== Plasmodium falciparum PF3D7_1314800 Ubiquitin-like protein, putative ==

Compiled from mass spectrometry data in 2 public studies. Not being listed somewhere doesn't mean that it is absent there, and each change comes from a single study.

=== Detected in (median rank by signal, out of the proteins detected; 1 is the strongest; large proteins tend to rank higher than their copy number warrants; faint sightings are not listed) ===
stage V gametocytes  #1600 of 2300 (1 study)

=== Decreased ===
DPL deletion vs wild type, day 6 [Plasmodium falciparum IGP2 gametocytes in cultured human red blood cells]: 3.8× (n=4)
DPL deletion vs wild type, day 9 [Plasmodium falciparum IGP2 gametocytes in cultured human red blood cells]: 4.3× (n=4)
DPL deletion vs wild type, day 12 [Plasmodium falciparum IGP2 gametocytes in cultured human red blood cells]: 6.7× (n=4)